Ppp1r2, Protein phosphatase inhibitor 2, Rattus norvegicus

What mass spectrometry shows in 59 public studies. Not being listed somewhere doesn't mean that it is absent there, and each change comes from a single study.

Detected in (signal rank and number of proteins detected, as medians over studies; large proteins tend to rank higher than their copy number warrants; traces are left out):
spermatids  rank 240 of 4200 (1 study)
spermatocytes  rank 420 of 4300 (1 study)
nucleus accumbens  rank 1200 of 5900 (2 studies, 1000 to 1400)
hippocampus  rank 1100 of 4600 (8 studies, middle half 1000 to 1700)
testis  rank 1000 of 3000 (4 studies, 870 to 1800)
PC12 cells  rank 1300 of 3600 (3 studies, 850 to 2100)
kidney tubules  rank 1700 of 5900 (1 study)
visual cortex  rank 980 of 1900 (1 study)
neocortex  rank 1300 of 3300 (1 study)
INS-1 832/13 cells  rank 1300 of 3200 (1 study)
cerebellar white matter  rank 1700 of 4900 (1 study)
right ventricle  rank 1900 of 5300 (1 study)
cardiomyocytes  rank 1800 of 4700 (2 studies, 1700 to 1800)
left ventricle  rank 1900 of 5400 (1 study)
skeletal muscle  rank 1100 of 1700 (1 study)
right atrium  rank 2000 of 5700 (1 study)
cerebral cortex  rank 1700 of 3900 (1 study)
cultured neuronal cells  rank 2100 of 6300 (1 study)
left atrium  rank 2200 of 5600 (1 study)
brain  rank 1600 of 2800 (5 studies, 1200 to 1700)
spleen  rank 1500 of 2600 (1 study)
heart primordium  rank 2500 of 7200 (1 study)
cerebellum molecular layer  rank 2100 of 5100 (1 study)
primitive heart tube  rank 2600 of 7100 (1 study)
cortical neurons  rank 1800 of 3300 (2 studies, 1300 to 2300)
lateral septum  rank 1900 of 3800 (1 study)
frontal cortex  rank 2400 of 5800 (2 studies, 1800 to 3000)
lung  rank 2600 of 6400 (2 studies, 1800 to 3400)
medial amygdala  rank 2200 of 4500 (1 study)
liver  rank 2000 of 3500 (2 studies, 1100 to 2900)
medial prefrontal cortex  rank 2300 of 4500 (1 study)
heart  rank 2300 of 4200 (9 studies, middle half 1400 to 2500)
spinal cord  rank 2700 of 5500 (4 studies, 2000 to 3800)
Sertoli cells  rank 2600 of 4400 (1 study)
INS-1E cells  rank 4000 of 10000 (1 study)
trigeminal ganglion  rank 2800 of 4800 (1 study)
INS-1 cells  rank 2700 of 4600 (1 study)
glomerulus  rank 3200 of 6200 (1 study)
heart left ventricle  rank 2600 of 3900 (1 study)
neurointermediate lobe of pituitary  rank 3600 of 7400 (2 studies, 3000 to 4200)
thymus  rank 2700 of 3800 (1 study)
bone marrow mesenchymal stromal cells  rank 4600 of 7300 (1 study)

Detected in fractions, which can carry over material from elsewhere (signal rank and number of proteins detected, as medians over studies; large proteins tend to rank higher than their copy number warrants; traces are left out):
INS-1E cells, cytoplasm  rank 1500 of 6800 (1 study)

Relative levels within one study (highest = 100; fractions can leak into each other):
testis 100, skeletal muscle 46, brain 40, heart 32, down to kidney 15
testis 100, skeletal muscle 27, lung 22, kidney 15
fractions of INS-1E cells: cytoplasm 100, whole 25, membranes 5, nucleus 2

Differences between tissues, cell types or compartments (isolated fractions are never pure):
femoral bone tissue of rats | defect callus with scaffold vs contralateral bone, diabetic rats, 21 days | 2.2× higher (n=4)
Rattus norvegicus INS-1E cells | cytoplasm vs total lysate | 3.1× higher (n=3)
Rattus norvegicus INS-1E cells | membrane fraction vs total lysate | 5× lower (n=3)
Rattus norvegicus INS-1E cells | nucleus vs total lysate | 9.7× lower (n=3)
Rattus norvegicus | liver vs brain | 2.2× lower (n=8, technical repeats)
Rattus norvegicus | testis vs kidney | 6.7× higher (n=4)